## GDI1 (Rab GDP dissociation inhibitor) in Sus scrofa

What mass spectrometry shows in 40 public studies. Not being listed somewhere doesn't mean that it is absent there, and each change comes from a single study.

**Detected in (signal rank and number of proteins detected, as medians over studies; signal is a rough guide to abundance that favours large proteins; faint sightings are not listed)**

* pituitary gland — no. 66 of 6400 (1 study)
* caudate nucleus — no. 59 of 5100 (1 study)
* cerebral cortex — no. 70 of 4600 (1 study)
* cecum — no. 170 of 3500 (1 study)
* jejunum — no. 170 of 3500 (1 study)
* oocytes — no. 120 of 1700 (1 study)
* duodenum — no. 200 of 3500 (1 study)
* proximal colon — no. 200 of 3500 (1 study)
* stomach fundus — no. 170 of 2400 (1 study)
* artery — no. 160 of 2100 (1 study)
* distal colon — no. 220 of 3200 (1 study)
* stomach pylorus — no. 220 of 3000 (1 study)
* cerebral cortex — no. 28 of 44 (1 study)
* lung — no. 310 of 4600 (1 study)
* lung — no. 300 of 4200 (2 studies, 290 to 300)
* ileum — no. 300 of 3300 (1 study)
* endometrium — no. 420 of 5100 (1 study)
* left atrium — no. 460 of 5200 (1 study)
* lung lower lobe — no. 370 of 3200 (1 study)
* right atrium — no. 490 of 5200 (1 study)
* lung upper lobe — no. 390 of 2900 (1 study)
* right ventricle — no. 540 of 5000 (1 study)
* peripheral blood mononuclear cells — no. 430 of 2800 (1 study)
* airway leukocytes — no. 410 of 2400 (1 study)
* left ventricle — no. 610 of 5000 (1 study)
* jejunum — no. 360 of 1300 (1 study)
* heart — no. 490 of 2400 (1 study)
* jejunum (Sus scrofa domesticus with Porcine epidemic diarrhea virus) — no. 360 of 1300 (1 study)
* pancreas — no. 850 of 6500 (2 studies, 650 to 1000)
* anterior pituitary cells — no. 870 of 6400 (1 study)
* fermented sausage (Sus scrofa with Lactococcus lactis) — no. 480 of 1900 (1 study)
* heart left ventricle — no. 580 of 2400 (2 studies, 380 to 780)
* breast — no. 610 of 2200 (1 study)
* articular cartilage — no. 320 of 520 (1 study)
* longissimus dorsi muscle — no. 1100 of 5100 (1 study)
* pancreatic ductal organoids — no. 1400 of 8300 (1 study)
* sperm — no. 600 of 1500 (2 studies, 580 to 610)
* sperm — no. 660 of 1700 (1 study)
* skeletal muscle — no. 900 of 3000 (1 study)
* small intestine submucosa — no. 600 of 1300 (1 study)
* IPEC-J2 cells — no. 810 of 2000 (1 study)
* liver — no. 1300 of 5600 (1 study)
* kidney — no. 1000 of 3300 (1 study)
* heart — no. 690 of 1400 (1 study)
* IPEC-J2 cells (Sus scrofa with Salmonella enterica) — no. 870 of 2100 (1 study)
* blood plasma — no. 670 of 1000 (1 study)
* granulosa cells — no. 1500 of 4300 (1 study)
* vocal fold — no. 990 of 1600 (1 study)

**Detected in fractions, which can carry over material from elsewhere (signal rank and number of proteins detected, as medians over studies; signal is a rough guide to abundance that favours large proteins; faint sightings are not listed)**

* artery, decellularized extracellular matrix — no. 180 of 2400 (1 study)
* seminal plasma, extracellular vesicles — no. 170 of 1700 (3 studies, 94 to 300)
* kidney, cytosol — no. 440 of 1600 (1 study)

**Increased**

* abdominal sepsis with early APRV vs sham laparotomy — blood plasma of female Yorkshire pigs depleted of abundant proteins, 36 h into the experiment — 1.7-fold (n=4)